== HexCer 20:2;O2/22:0 ==

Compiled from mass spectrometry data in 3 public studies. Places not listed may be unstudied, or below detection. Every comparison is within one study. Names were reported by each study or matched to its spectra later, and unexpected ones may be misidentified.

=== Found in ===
blood plasma (Homo sapiens) [2 studies]
adrenal gland (Mus musculus) [1 study]
small intestine (Mus musculus) [1 study]
testis (Mus musculus) [1 study]